**Eukaryotic translation initiation factor 2 alpha kinase 2 (EIF2AK2), Sus scrofa [A0A287ABT2]**

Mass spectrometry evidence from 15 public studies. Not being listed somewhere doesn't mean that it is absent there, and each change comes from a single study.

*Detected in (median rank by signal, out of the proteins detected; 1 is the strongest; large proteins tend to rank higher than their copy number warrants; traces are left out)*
- proximal colon; no. 660 of 3500 (1 study)
- stomach fundus; no. 610 of 2400 (1 study)
- jejunum (Sus scrofa domesticus with Porcine epidemic diarrhea virus); no. 590 of 1300 (1 study)
- jejunum; no. 640 of 1300 (1 study)
- pancreatic ductal organoids; no. 1600 of 8300 (1 study)
- jejunum; no. 1100 of 3500 (1 study)
- pituitary gland; no. 1500 of 6400 (1 study)
- lung; no. 1600 of 6100 (1 study)
- cecum; no. 1300 of 3500 (1 study)
- duodenum; no. 1300 of 3500 (1 study)
- ileum; no. 1400 of 3300 (1 study)
- peripheral blood mononuclear cells; no. 1300 of 2800 (1 study)
- pancreas; no. 2100 of 6500 (2 studies, 1000 to 3100)
- liver; no. 2100 of 5600 (1 study)
- distal colon; no. 1700 of 3200 (1 study)
- stomach pylorus; no. 1700 of 3000 (1 study)
- lung lower lobe; no. 1900 of 3200 (1 study)
- lung upper lobe; no. 1800 of 2900 (1 study)
- anterior pituitary cells; no. 2900 of 6400 (1 study)
- granulosa cells; no. 2000 of 3100 (1 study)
- cerebral cortex; no. 2700 of 4600 (1 study)
- caudate nucleus; no. 3200 of 5100 (1 study)
- lung; no. 3100 of 4600 (1 study)
- endometrium; no. 3400 of 5100 (1 study)